**MSMEG_5733 (Universal stress protein family protein) in Mycolicibacterium smegmatis**

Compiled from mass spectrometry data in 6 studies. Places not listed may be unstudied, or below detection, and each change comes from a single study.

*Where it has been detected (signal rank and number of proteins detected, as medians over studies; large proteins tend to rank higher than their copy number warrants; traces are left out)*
  cultured cells  no. 630 of 2700 (6 studies, 26 to 1200)

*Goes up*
  altRP complement vs ΔaltRP mutant, both zinc-limited [Mycolicibacterium smegmatis mc2155 altRP deletion mutant complemented with altRP in trans cultures vs Mycolicibacterium smegmatis mc2155 altRP operon deletion mutant cultures]: 5x (n=3)
  heat shock 45 °C for 3 h vs 37 °C, wild type [Mycolicibacterium smegmatis MC2 155 cultures grown in 7H9 medium]: 3.8x (n=3)